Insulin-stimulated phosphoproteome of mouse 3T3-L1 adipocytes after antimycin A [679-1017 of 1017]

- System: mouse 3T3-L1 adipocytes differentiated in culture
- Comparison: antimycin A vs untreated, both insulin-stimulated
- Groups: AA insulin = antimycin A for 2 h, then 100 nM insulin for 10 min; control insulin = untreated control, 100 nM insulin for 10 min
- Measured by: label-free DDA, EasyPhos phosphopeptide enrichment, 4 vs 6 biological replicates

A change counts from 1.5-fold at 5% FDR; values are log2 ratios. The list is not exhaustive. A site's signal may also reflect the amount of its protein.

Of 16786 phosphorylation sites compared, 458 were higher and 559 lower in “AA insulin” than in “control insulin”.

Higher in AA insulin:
symbol,site,accession,log2_fold_change,consistent_replicates,q
Bclaf1,T400,Q8K019,+0.8,4/4,0.03
Tmem131,S1645,O70472,+0.8,4/4,0.004
Zranb2,S290,Q9R020,+0.8,4/4,0.006
Ncl,T84,P09405,+0.8,4/4,0.004
Zranb2,S294,Q9R020,+0.8,4/4,0.006
Birc6,S593,O88738,+0.8,4/4,0.02
Tns1,S545,E9Q0S6,+0.8,4/4,0.02
Pnn,S666,O35691,+0.8,4/4,0.001
Plekhg3,S502,Q4VAC9,+0.8,4/4,0.02
Ncor1,S1774,Q60974,+0.8,4/4,0.01
Eif4b,S183,Q8BGD9,+0.8,4/4,0.009
Mast4,S2517,Q811L6,+0.8,4/4,0.01
Nolc1,T594,E9Q5C9,+0.8,4/4,0.04
Cdk11b,S423,P24788,+0.8,4/4,0.01
Pex19,S66,Q8VCI5,+0.8,4/4,0.004
Eppk1,S1537,Q8R0W0,+0.8,4/4,0.02
Smcr8,S497,Q3UMB5,+0.8,4/4,0.03
Sash1,S500,P59808,+0.8,4/4,0.002
Srrm1,S561 and/or S563,Q52KI8,+0.8,4/4,0.008
Pi4ka,S1439,E9Q3L2,+0.8,4/4,0.008
Ccdc85c,S247,E9Q6B2,+0.8,4/4,0.005
Jag1,S1210,Q9QXX0,+0.8,4/4,0.04
Srrm1,S550,Q52KI8,+0.8,4/4,0.008
Ppig,S354 and/or T356,A2AR02,+0.8,4/4,0.01
Pabir1,S264,Q9DB52,+0.8,4/4,0.02
Cavin3,S62,Q91VJ2,+0.8,4/4,0.02
Zfand6,S115,Q9DCH6,+0.8,4/4,0.02
Leo1,S247 and/or S255,Q5XJE5,+0.8,4/4,0.04
Macf1,S3085,Q9QXZ0,+0.8,4/4,0.02
Mast3,S1215,Q3U214,+0.8,4/4,0.009
Sh3kbp1,S630,Q8R550,+0.7,3/3,0.03
M6pr,S268,P24668,+0.7,4/4,0.003
Casc3,S115,Q8K3W3,+0.7,4/4,0.01
Clasrp,S285,Q8CFC7,+0.7,4/4,0.03
Rbm7,S136,Q9CQT2,+0.7,4/4,0.008
Iws1,T672,Q8C1D8,+0.7,4/4,0.01
Sf3b2,T763,Q3UJB0,+0.7,4/4,0.003
Zwint,S216,Q9CQU5,+0.7,4/4,0.02
Aak1,S635,Q3UHJ0,+0.7,4/4,0.02
Lnpep,S73,Q8C129,+0.7,4/4,0.03
Srrm1,S429,Q52KI8,+0.7,4/4,0.01
Srrm1,S427,Q52KI8,+0.7,4/4,0.01
Fnbp1,S296,Q80TY0,+0.7,4/4,0.004
Cdh11,S788,P55288,+0.7,4/4,0.01
Marcks,T181,P26645,+0.7,4/4,0.04
Pagr1a,T137 and/or S142 and/or S147,Q99L02,+0.7,4/4,0.04
Tbc1d22a,T172,Q8R5A6,+0.7,4/4,0.002
Marcks,T143,P26645,+0.7,4/4,0.01
Srrm1,T913 and/or S915,Q52KI8,+0.7,4/4,0.02
Yap1,S46,P46938,+0.7,4/4,0.03
Ahnak,T2122,E9Q616,+0.7,4/4,0.02
Bod1l,S2920,E9Q6J5,+0.7,4/4,0.009
Pnpla7,S379,A2AJ88,+0.7,4/4,0.02
Ahnak,S1339,E9Q616,+0.7,4/4,0.02
Mtfr1l,S235,Q9CWE0,+0.7,4/4,0.008
Gpam,S435,Q61586,+0.7,4/4,0.007
Srrm1,S260,Q52KI8,+0.7,4/4,0.02
Epn2,S173,Q8CHU3,+0.7,4/4,0.007
Scaf11,S821,E9PZM7,+0.7,4/4,0.05
Rcn1,S74,Q05186,+0.7,4/4,0.04
Cdv3,S131,Q4VAA2,+0.7,4/4,0.007
Srsf2,S189,Q62093,+0.7,4/4,0.03
Srsf2,S191,Q62093,+0.7,4/4,0.03
Kiaa0232,S155,Q80U59,+0.7,4/4,0.03
Thrap3,S264,Q569Z6,+0.7,4/4,0.008
Mtmr2,S6,Q9Z2D1,+0.7,4/4,0.01
Atf2,S72,P16951,+0.7,4/4,0.03
Srrm1,S843,Q52KI8,+0.7,4/4,0.01
Srrm2,S531 and/or S533,Q8BTI8,+0.7,4/4,0.02
Rubcn,S412,Q80U62,+0.7,4/4,0.009
Bclaf1,S284,Q8K019,+0.7,4/4,0.02
Amotl2,S752,Q8K371,+0.7,4/4,0.02
Thrap3,S243,Q569Z6,+0.7,4/4,0.007
Srrm1,T633 and/or S635,Q52KI8,+0.7,4/4,0.009
Hnrnpk,S379,P61979,+0.7,4/4,0.02
Ccnd3,S264,P30282,+0.7,4/4,0.03
Pcdhgc3,S769,Q91XX1,+0.7,4/4,0.008
Srrm2,S503 and/or S505 and/or S507,Q8BTI8,+0.7,4/4,0.01
Fam171a2,S785,A2A699,+0.7,4/4,0.05
Hdgf,S202,P51859,+0.7,4/4,0.02
Srrm1,S220,Q52KI8,+0.7,4/4,0.009
Zc3h18,S75,Q0P678,+0.7,4/4,0.02
Pgrmc2,S202,Q80UU9,+0.6,4/4,0.008
Amotl1,S820,Q9D4H4,+0.6,4/4,0.03
Atf2,S94,P16951,+0.6,4/4,0.02
Phrf1,S1201,A6H619,+0.6,4/4,0.01
Adam17,T735,Q9Z0F8,+0.6,4/4,0.008
Thrap3,S268,Q569Z6,+0.6,4/4,0.02
Srrm1,S672,Q52KI8,+0.6,4/4,0.01
Zc3h18,S530,Q0P678,+0.6,4/4,0.008
Bod1l,S2794 and/or S2797,E9Q6J5,+0.6,4/4,0.01
Bclaf1,S289,Q8K019,+0.6,4/4,0.02
Srrm1,T834,Q52KI8,+0.6,4/4,0.02
Herc1,S1491,E9PZP8,+0.6,4/4,0.02
Tgoln1,T239,Q62313,+0.6,4/4,0.01
Srrm1,S207 and/or S209 and/or S211,Q52KI8,+0.6,4/4,0.03
Srrm1,S832,Q52KI8,+0.6,4/4,0.02
Zc3h18,S169,Q0P678,+0.6,4/4,0.02
Zfp37,S590,P17141,+0.6,4/4,0.03
Prrc2c,S853,Q3TLH4,+0.6,4/4,0.02
Akap12,S234,Q9WTQ5,+0.6,4/4,0.04
Hdgfl2,S620,Q3UMU9,+0.6,4/4,0.02
Itsn1,S971,Q9Z0R4,+0.6,4/4,0.01
Nrip1,S804,Q8CBD1,+0.6,4/4,0.05
Srrm1,S838,Q52KI8,+0.6,4/4,0.02
Tmpo,T163,Q61033,+0.6,4/4,0.02
Spag9,S815,Q58A65,+0.6,4/4,0.03
Map4,S914,P27546,+0.6,4/4,0.03
Bclaf1,S177,Q8K019,+0.6,4/4,0.01
Thrap3,S248,Q569Z6,+0.6,4/4,0.006
Osbp,S377,Q3B7Z2,+0.6,4/4,0.04
Palm,S345,Q9Z0P4,+0.6,4/4,0.02
Nolc1,S626,E9Q5C9,+0.6,4/4,0.008
Bud13,S297,Q8R149,+0.6,4/4,0.01
Pfkl,S775,P12382,+0.6,4/4,0.03
Mtmr2,S9,Q9Z2D1,+0.6,4/4,0.04
Stx4,S117,P70452,+0.6,4/4,0.03
Ccdc174,S149,Q3U155,+0.6,4/4,0.02
Rbbp6,S769 and/or S771 and/or S773,P97868,+0.6,4/4,0.02

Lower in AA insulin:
symbol,site,protein_id,log2_fold_change,consistent_replicates,q
Zmynd8,S553,A2A484,-0.8,4/4,0.008
Pde3b,S507,Q61409,-0.8,4/4,0.04
Mideas,T647 and/or S653,E9Q2I4,-0.8,4/4,0.003
Mvb12a,S168,Q78HU3,-0.8,4/4,0.005
Tbc1d4,S348,Q8BYJ6,-0.8,4/4,0.007
Slc46a1,S458,Q6PEM8,-0.8,4/4,0.006
Eif4g1,S352,Q6NZJ6,-0.8,4/4,0.002
Szt2,S3230,A2A9C3,-0.8,4/4,0.03
Ccar2,S124,Q8VDP4,-0.8,4/4,0.002
Ppp6r1,S745,Q7TSI3,-0.8,3/3,0.008
Atxn1l,S282,P0C7T6,-0.8,3/3,0.01
Ldb3,S179,Q9JKS4,-0.8,4/4,0.002
Mapk3,Y205,Q63844,-0.8,4/4,0.004
Zc3h13,Y373,E9Q784,-0.8,4/4,0.02
Tns2,S835,Q8CGB6,-0.8,4/4,0.003
Arhgap29,S1149,Q8CGF1,-0.8,3/3,0.02
Patl1,S184,Q3TC46,-0.8,4/4,0.006
Anks1a,S461,P59672,-0.8,4/4,0.04
Irs1,S612,P35569,-0.8,4/4,0.03
Mff,S131,Q6PCP5,-0.8,4/4,0.003
Mapk3,T203,Q63844,-0.8,4/4,0.02
Mapk3,T208,Q63844,-0.8,4/4,0.02
Mprip,S617,P97434,-0.8,4/4,0.004
Slc9a1,S707,Q61165,-0.8,4/4,0.003
Spg21,S304,Q9CQC8,-0.8,4/4,0.03
Dennd4c,S1221,A6H8H2,-0.8,4/4,0.004
Dgat1,S20,Q9Z2A7,-0.8,4/4,0.008
C2cd5,T285,Q7TPS5,-0.8,4/4,0.05
Mapk1,T183,P63085,-0.8,4/4,0.03
Gatad2b,S487,Q8VHR5,-0.8,4/4,0.02
Pikfyve,S23,Q9Z1T6,-0.8,4/4,0.01
Plekha6,S967,Q7TQG1,-0.8,4/4,0.003
Itsn1,T970,Q9Z0R4,-0.8,4/4,0.003
Mapk1,T188,P63085,-0.8,4/4,0.03
Als2,S486,Q920R0,-0.8,4/4,0.01
Patl1,S179,Q3TC46,-0.8,4/4,0.007
Nfix,S265,P70257,-0.8,4/4,0.009
Syne2,S6379,Q6ZWQ0,-0.8,4/4,0.04
Rps6ka1,S358,P18653,-0.8,4/4,0.01
Tpd52l2,S12,Q9CYZ2,-0.8,4/4,0.05
Pard3,S695,Q99NH2,-0.8,3/3,0.008
Ppp2r5d,S82,Q7TNL5,-0.8,4/4,0.03
Eif4ebp1,T69,Q60876,-0.8,4/4,0.02
Kif21a,S855,Q9QXL2,-0.8,4/4,0.001
Tns1,S1054,E9Q0S6,-0.8,4/4,0.009
Mtmr6,S585,Q8VE11,-0.7,4/4,0.02
Sh3bp2,S414,Q06649,-0.7,4/4,0.02
Frs2,S155,Q8C180,-0.7,4/4,0.05
Git1,S601 and/or S605,Q68FF6,-0.7,4/4,0.009
Snx9,S175,Q91VH2,-0.7,4/4,0.008
Ulk1,S450,O70405,-0.7,4/4,0.005
Dlc1,S129,Q9R0Z9,-0.7,4/4,0.008
Pcbp2,S268,Q61990,-0.7,4/4,0.03
Lpin1,S923,Q91ZP3,-0.7,4/4,0.01
Crtc2,S434,Q3U182,-0.7,4/4,0.02
Pip4p1,S169,Q3TWL2,-0.7,4/4,0.02
Camsap1,S1069,A2AHC3,-0.7,4/4,0.006
Pde3b,S15,Q61409,-0.7,4/4,0.02
Snta1,S195,Q61234,-0.7,4/4,0.02
Usp24,Y50,B1AY13,-0.7,4/4,0.03
Ube2o,S893,Q6ZPJ3,-0.7,4/4,0.005
Nup35,S22,Q8R4R6,-0.7,4/4,0.01
Anapc1,S688,P53995,-0.7,4/4,0.04
Zc3hc1,S343,Q80YV2,-0.7,4/4,0.003
Rhbdf2,S60,Q80WQ6,-0.7,4/4,0.03
Arhgef1,S905,Q61210,-0.7,3/3,0.05
Tnk2,S622,O54967,-0.7,4/4,0.01
Ndel1,S215 and/or T219,Q9ERR1,-0.7,4/4,0.03
Stk3,S391,Q9JI10,-0.7,4/4,0.002
Cmtm4,T208,Q8CJ61,-0.7,4/4,0.02
Niban2,S695,Q8R1F1,-0.7,4/4,0.03
Tex2,S221,Q6ZPJ0,-0.7,4/4,0.004
Mindy2,S7,Q6PDI6,-0.7,4/4,0.04
Wnk4,S676,Q80UE6,-0.7,4/4,0.02
Utrn,S3295,E9Q6R7,-0.7,4/4,0.004
Cbll1,S201,Q9JIY2,-0.7,4/4,0.01
Nhsl2,S1208,B1AXH1,-0.7,4/4,0.05
Fam8a1,S45,Q3URQ4,-0.7,4/4,0.008
Egfr,T695,Q01279,-0.7,4/4,0.01
Hbs1l,S63,Q69ZS7,-0.7,4/4,0.03
Slc30a6,S382,Q8BJM5,-0.7,4/4,0.02
Slmap,S148,Q3URD3,-0.7,4/4,0.003
Tns1,S1126,E9Q0S6,-0.7,4/4,0.002
Sorbs1,S254,Q62417,-0.7,4/4,0.04
Tns1,S1070,E9Q0S6,-0.7,4/4,0.006
Wiz,S1016,O88286,-0.7,3/3,0.02
Nop56,S554,Q9D6Z1,-0.7,4/4,0.02
Morc2a,S737 and/or S741,Q69ZX6,-0.7,4/4,0.003
Champ1,S532,Q8K327,-0.7,4/4,0.01
Rps6ka4,S771,Q9Z2B9,-0.7,4/4,0.01
Zc3hc1,S394,Q80YV2,-0.7,4/4,0.006
Rragc,Y5,Q99K70,-0.7,3/3,0.02
Sowahc,S391,Q8C0J6,-0.7,4/4,0.009
Lrrfip1,S302,Q3UZ39,-0.7,4/4,0.04
Osbp,S333 and/or S336,Q3B7Z2,-0.7,4/4,0.02
Etv3,S245 and/or S250,Q8R4Z4,-0.7,3/3,0.01
Dcp1a,S339,Q91YD3,-0.7,4/4,0.01
Rptor,S859,Q8K4Q0,-0.7,4/4,0.03
Rrn3,S42,B2RS91,-0.7,4/4,0.03
Sorbs1,S185,Q62417,-0.7,4/4,0.002
Camsap2,S836,Q8C1B1,-0.7,4/4,0.005
Pdlim5,S137,Q8CI51,-0.7,4/4,0.01
Arpc1b,S310,Q9WV32,-0.7,3/3,0.04
Mcat,S40,Q8R3F5,-0.7,4/4,0.02
Syne2,S4184,Q6ZWQ0,-0.7,4/4,0.03
Pom121,S613,Q8K3Z9,-0.7,4/4,0.04
Arhgap24,S624,Q8C4V1,-0.7,2/2,0.04
Irs2,S362,P81122,-0.7,4/4,0.009
Add1,T614,Q9QYC0,-0.7,4/4,0.01
Add1,S12,Q9QYC0,-0.7,4/4,0.004
Mrtfb,S66,P59759,-0.7,4/4,0.03
Fhip1b,S510,Q3U2I3,-0.7,4/4,0.03
Irs1,S3,P35569,-0.7,4/4,0.02
Slc20a2,S268,Q80UP8,-0.7,4/4,0.04
Ythdf2,S39,Q91YT7,-0.7,4/4,0.01
Plekhg3,S76,Q4VAC9,-0.7,4/4,0.01
Gys1,S653,Q9Z1E4,-0.7,4/4,0.01
Eif4g1,S1196,Q6NZJ6,-0.7,4/4,0.03
Rps6ka3,T365,P18654,-0.7,4/4,0.03
Hps4,S482,Q99KG7,-0.7,4/4,0.006
Rai14,S914,Q9EP71,-0.7,4/4,0.02
Myo5a,S1650,Q99104,-0.7,4/4,0.03
Plcd3,S492,Q8K2J0,-0.7,4/4,0.05
Arhgap35,S589,Q91YM2,-0.7,4/4,0.008
Irs1,S307,P35569,-0.7,4/4,0.006
Irs1,T441,P35569,-0.7,4/4,0.03
Ncor2,Y1581,Q9WU42,-0.7,4/4,0.03
Oxsr1,S359,Q6P9R2,-0.7,4/4,0.01
Ccdc88a,S1417,Q5SNZ0,-0.7,3/3,0.01
Bltp1,S3653,A2AAE1,-0.7,4/4,0.03
Gigyf1,S28,Q99MR1,-0.7,4/4,0.03
Pdcd11,S1468,Q6NS46,-0.7,4/4,0.02
Gab1,Y660,Q9QYY0,-0.7,4/4,0.04
Mical3,S1216,Q8CJ19,-0.7,4/4,0.004
Mdh1,S333,P14152,-0.7,4/4,0.02
Ranbp3,T165,Q9CT10,-0.7,3/3,0.01
Map1a,S1159,Q9QYR6,-0.7,4/4,0.01
Ttbk2,S1034,Q3UVR3,-0.7,3/3,0.03
Ulk1,S614,O70405,-0.7,4/4,0.03
Arhgef17,S486,Q80U35,-0.7,4/4,0.02
Cnot2,S165,Q8C5L3,-0.7,4/4,0.01
Map3k1,S518,P53349,-0.7,4/4,0.05
Itpkb,S42,B2RXC2,-0.7,4/4,0.009
Arhgef7,S673,Q9ES28,-0.7,4/4,0.02
Necap2,S181,Q9D1J1,-0.7,4/4,0.01
Xpo4,S521,Q9ESJ0,-0.7,4/4,0.009
Zfyve16,S310,Q80U44,-0.7,4/4,0.01
Senp2,S332,Q91ZX6,-0.7,4/4,0.04
Trim47,S591,Q8C0E3,-0.7,4/4,0.01
Dab2ip,S702,Q3UHC7,-0.7,4/4,0.003
Rab3il1,S169,Q8VDV3,-0.7,2/2,0.03
Traf4,S426,Q61382,-0.7,3/3,0.04
Camk2d,T287,Q6PHZ2,-0.7,4/4,0.01
Tmod3,S71,Q9JHJ0,-0.7,4/4,0.02
Wdr33,S7,Q8K4P0,-0.7,4/4,0.02
Rps6ka3,S375,P18654,-0.7,4/4,0.05
Pdzd8,S515,B9EJ80,-0.6,4/4,0.03
Raver1,S576,Q9CW46,-0.6,4/4,0.002
Ube2h,S3 and/or S5,P62257,-0.6,4/4,0.003
Chd1,S1619,P40201,-0.6,4/4,0.03
Bcas3,S869,Q8CCN5,-0.6,3/3,0.02
Tut7,S705,Q5BLK4,-0.6,4/4,0.02
Ncor2,S1579,Q9WU42,-0.6,4/4,0.03
Fam13a,S287,Q8BGI4,-0.6,4/4,0.005
Hnrnpa1,S199,P49312,-0.6,4/4,0.03
Tle3,T312,Q08122,-0.6,4/4,0.03
Slx9,S38,P58468,-0.6,4/4,0.01
Cobll1,S1092,Q3UMF0,-0.6,4/4,0.009
Nfx1,S81,B1AY10,-0.6,4/4,0.007
Szt2,S2135,A2A9C3,-0.6,4/4,0.03
Chd2,S1727,E9PZM4,-0.6,4/4,0.009
Nfia,S396,Q02780,-0.6,4/4,0.02
Sipa1l2,S149,Q80TE4,-0.6,4/4,0.03
Fhod1,S502,Q6P9Q4,-0.6,4/4,0.02
Bcl9l,S939,Q67FY2,-0.6,4/4,0.02
Ppp1r12c,S411,Q3UMT1,-0.6,4/4,0.02
Smap2,S219,Q7TN29,-0.6,4/4,0.009
Rab11fip2,S388,G3XA57,-0.6,4/4,0.02
Pwwp2b,S210,E9Q9M8,-0.6,4/4,0.009
Map1a,T1162,Q9QYR6,-0.6,4/4,0.01
Mical3,S1307,Q8CJ19,-0.6,4/4,0.05
Ubxn1,S200,Q922Y1,-0.6,4/4,0.02
Ppp2r5a,S41,Q6PD03,-0.6,4/4,0.02
Sipa1l2,S1461,Q80TE4,-0.6,4/4,0.009
Nup98,T670,Q6PFD9,-0.6,4/4,0.02
Tbc1d4,S577,Q8BYJ6,-0.6,4/4,0.02
Eif4ebp2,T70,P70445,-0.6,4/4,0.01
Mtss2,Y567,Q6P9S0,-0.6,4/4,0.009
Kmt2d,S2231,Q6PDK2,-0.6,4/4,0.006
Atg2b,S1741,Q80XK6,-0.6,4/4,0.02
Dock7,S888,Q8R1A4,-0.6,4/4,0.05
Prkag2,S117,Q91WG5,-0.6,4/4,0.03
C2cd5,S260,Q7TPS5,-0.6,3/3,0.02
Ano8,S665,Q6PB70,-0.6,4/4,0.04
Stmn1,S38,P54227,-0.6,4/4,0.03
Mff,T112,Q6PCP5,-0.6,4/4,0.05
Dtx3l,S4,Q3UIR3,-0.6,4/4,0.05
Ripor1,S347,Q68FE6,-0.6,4/4,0.03
Fam241a,S14,Q9CZL2,-0.6,4/4,0.04
Nfatc3,T343,P97305,-0.6,4/4,0.02
Dmtn,S87,Q9WV69,-0.6,4/4,0.03
Prkag2,S196,Q91WG5,-0.6,4/4,0.02
Fam193a,S648,Q8CGI1,-0.6,4/4,0.02
Sphk2,S379,Q9JIA7,-0.6,4/4,0.03
Pcf11,S1518,G3X9Z4,-0.6,4/4,0.01
Sh3d19,S274,Q91X43,-0.6,4/4,0.03
Parp4,S1683,E9PYK3,-0.6,4/4,0.04
Tfeb,S108,Q9R210,-0.6,4/4,0.01
Msh6,S14,P54276,-0.6,4/4,0.03
Prr14,S135,Q7TPN9,-0.6,4/4,0.03
Nrip1,S808,Q8CBD1,-0.6,4/4,0.02
Gab2,S532,Q9Z1S8,-0.6,4/4,0.009
Irf3,S171,P70671,-0.6,4/4,0.04
Map4k4,S646,P97820,-0.6,4/4,0.02
Epb41l1,S782,Q9Z2H5,-0.6,4/4,0.02
Agap3,T477,Q8VHH5,-0.6,3/3,0.05
Irs1,T448,P35569,-0.6,4/4,0.04
Slc36a2,S9,Q8BHK3,-0.6,4/4,0.02
Phf20l1,S368,Q8CCJ9,-0.6,4/4,0.04
Epb41l1,T550,Q9Z2H5,-0.6,4/4,0.03